snd1 – Staphylococcal nuclease domain-containing protein 1, Danio rerio

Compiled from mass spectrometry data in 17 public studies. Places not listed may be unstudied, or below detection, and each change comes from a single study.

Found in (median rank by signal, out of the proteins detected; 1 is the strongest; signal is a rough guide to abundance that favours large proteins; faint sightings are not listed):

- retina	rank 140 of 1300 (1 study)
- liver	rank 240 of 3000 (2 studies, 180 to 300)
- embryo	rank 230 of 2700 (4 studies, 50 to 500)
- larval trunk	rank 350 of 5700 (1 study)
- PAC2 cells	rank 380 of 6400 (1 study)
- larva	rank 240 of 1100 (2 studies, 160 to 320)
- gastrointestinal tract	rank 360 of 1700 (1 study)
- gut	rank 200 of 480 (1 study)
- atrium	rank 720 of 5300 (1 study)
- brain	rank 310 of 800 (1 study)
- ventricle	rank 820 of 5000 (1 study)
- endothelial cells	rank 540 of 2000 (1 study)
- sperm	rank 1100 of 4700 (1 study)